CELE_F15B10.3 BTB domain-containing protein in Caenorhabditis elegans [O44167]

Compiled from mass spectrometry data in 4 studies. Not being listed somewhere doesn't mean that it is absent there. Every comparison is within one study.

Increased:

UV-B (60 mJ/cm2, 6 h) vs mock treatment, in whole L1 larvae of Caenorhabditis elegans (wild type N2): 1.7x (n=5)
ufd-3 mutant vs wild type, in whole Caenorhabditis elegans worms: 5.6x (n=3)
ncl-1 RNAi vs control RNAi at adult day 2, in whole adult Caenorhabditis elegans worms fed E. coli HT115: 3.3x (n=5)
adult day 12 vs adult day 2, both control RNAi, in whole adult Caenorhabditis elegans worms fed E. coli HT115: 3.3x (n=5)

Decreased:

daf-2(e1370) vs wild type, both at day 15 of adulthood, in whole adult C. elegans worms: 4.8x (n=4)
tif-1A RNAi vs control RNAi at adult day 12, in whole adult Caenorhabditis elegans worms fed E. coli HT115: 1.6x (n=5)